## Bacillus subtilis yozQ, Uncharacterized protein YozQ

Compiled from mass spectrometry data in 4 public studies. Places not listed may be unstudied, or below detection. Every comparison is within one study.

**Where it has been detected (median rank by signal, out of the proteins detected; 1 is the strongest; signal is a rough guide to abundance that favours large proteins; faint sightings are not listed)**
  spores and germinating cells	rank 80 of 1500 (1 study)
  spores	rank 180 of 1300 (1 study)
  cultured cells	rank 630 of 1400 (2 studies, 540 to 730)

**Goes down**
  Bacillus subtilis PY79 cells with stop codons in rsbRA and rsbS and deletion of other stressosome components vs Bacillus subtilis PY79 wild-type cells; rsbRA and rsbS stop codons with other stressosome component deletions vs wild type, untreated: quantified only in WT untreated (n=3)